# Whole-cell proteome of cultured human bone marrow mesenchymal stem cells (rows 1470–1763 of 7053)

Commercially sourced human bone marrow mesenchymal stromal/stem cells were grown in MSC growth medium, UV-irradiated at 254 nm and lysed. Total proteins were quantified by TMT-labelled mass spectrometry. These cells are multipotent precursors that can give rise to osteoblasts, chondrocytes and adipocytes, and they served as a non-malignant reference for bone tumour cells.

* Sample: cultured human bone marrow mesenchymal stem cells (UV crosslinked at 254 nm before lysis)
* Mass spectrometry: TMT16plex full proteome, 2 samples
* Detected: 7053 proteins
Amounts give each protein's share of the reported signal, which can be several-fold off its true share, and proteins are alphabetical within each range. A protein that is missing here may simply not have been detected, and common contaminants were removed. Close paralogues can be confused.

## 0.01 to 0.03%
AAK1; AAMP; ABCC1; ACAA2; ADD1; AK1; AKAP13; ALDH4A1; ALDH6A1; ANAPC1; ANO10; ANP32A; AP2A2; APRT; ARFGEF1; ARMC6; ARMC9; ATG3; ATP13A1; ATP1B3; ATP2B1; ATP6V0D1; ATRX; BAG2.
BAIAP2; BPNT2; BYSL; CAPNS1; CARS2; CC2D1B; CCDC25; CCDC93; CDC23; CDH2; CELF1; CEMIP2; CENPF; CHAMP1; CHERP; CHMP1B; CLPP; CLPTM1; CMPK1; CMTR1; COG4; COPG2; COPS6; COX5B.
CPD; CPSF2; CSNK2A2; CSTF1; CUX1; CYB5R1; CYP20A1; CYP51A1; DCAF13; DDX10; DDX20; DDX39B; DDX50; DDX56; DERL2; DHX38; DHX57; DIAPH2; DIP2B; DNAJA1; DNAJC2; DPM1; DTYMK; ECI2.
EEF1E1; EIF2B2; EIF3J; ELMO2; ELP1; EMC7; EMILIN1; ERGIC1; ERLIN1; EWSR1; EXOC4; EXOC5; EXOC7; FAM114A2; FAM21A; FAM98A; FBL; FBN1; FEN1; FKBP11; FLOT1; FUS; FYCO1; G3BP2.
GGCX; GIT1; GLOD4; GMDS; GNE; GNPAT; GOLGA1; GOLM2; GOLPH3; GPKOW; GPX7; GPX8; GRIPAP1; GTF3C1; HDGF; HERC2; HIP1; HMGB3; HMOX1; HNRNPA0; HNRNPAB; HNRNPD; HSPA14; HSPA4L.
IDH3G; IGF2BP1; ILVBL; INF2; INPPL1; INTS1; ITGA2; ITGB5; ITSN2; IWS1; KIFBP; KLC2; LARP7; LIMD1; LSG1; LYAR; MAP4K5; MCMBP; ME2; METAP1; METAP2; MGAT1; MLEC; MOB1B.
MPDZ; MRC2; MRPL19; MRPL24; MRPL44; MRPL47; NAA10; NAGK; NAPA; NAPG; NASP; NBN; NCEH1; NCSTN; NDC80; NDUFA12; NDUFB9; NEDD4; NEK9; NF2; NMT1; NOC3L; NOL11; NOP16.
NOP9; NT5C2; NUDT21; NUDT5; OCIAD1; OGT; OS9; OSBPL3; OTUB1; OTUD4; P3H3; PAK1IP1; PAK4; PALS1; PCK2; PCMT1; PDE4DIP; PDGFRB; PDIA5; PDLIM1; PEAK1; PELO; PES1; PFDN2.
PGAM5; PIK3C2A; PIK3C3; PITPNA; PLBD2; PLRG1; PLXNA1; PMM2; PMVK; POLD1; POLR1E; POLR3B; POP1; PPP1R10; PPP1R7; PPP4R1; PPWD1; PRDX3; PREX1; PSMB4; PSMB7; PSMD14; PSMD4; PTGES3.
PUS7; PYCR1; QRICH1; RAB13; RABGGTA; RBM10; RBM22; RBM26; RBM3; RCC2; RCN2; REEP5; RFC5; RPL10; RPL22; RPL35; RPL37; RPS20; RWDD1; S100A6; SAFB2; SCAMP3; SDAD1; SDF4.
SEC14L2; SETD3; SF3A2; SGPL1; SHC1; SHMT1; SLC25A1; SLC25A11; SLC4A1AP; SMARCC1; SMARCC2; SMU1; SNX5; SNX9; SRP9; SRSF4; SRSF9; SSFA2; STAM2; STAT6; SUGP2; SUN2; TATDN1; TBC1D15.
TBCB; TBCD; TCIRG1; TFAM; THUMPD1; TPT1; TRA2B; TRMT5; UBA5; UBAP2; UBE2L3; UBE2M; UCHL5; UQCRB; UQCRFS1; USP8; USP9X; VCPIP1; WDHD1; WDR46; WIZ; XAB2; XPO4; YBX1.
YKT6; YTHDC1; YWHAQ; ZC3H11A; ZC3H7A; ZNF622.